Gallus gallus REPS1 (Uncharacterized protein) [A0A1D5NX04]

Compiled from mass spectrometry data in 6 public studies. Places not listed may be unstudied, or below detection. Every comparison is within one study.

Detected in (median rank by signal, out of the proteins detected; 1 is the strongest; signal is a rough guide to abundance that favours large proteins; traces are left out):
* brain: rank 2600 of 6300 (1 study)
* midbrain: rank 2500 of 5800 (1 study)
* DT40 cells: rank 2600 of 6100 (1 study)
* bursa of Fabricius (Gallus gallus with Reticuloendotheliosis virus): rank 2600 of 5600 (1 study)

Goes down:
* day 6 vs day 1 of chondrogenic culture [chondrogenic micromass cultures from chicken embryonic limb bud chondroprogenitor cells]: 1.8x (n=3)

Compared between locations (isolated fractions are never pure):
* migrasomes (trypsin) vs cell body [Gallus gallus embryo cells]: 1.4x lower (n=2)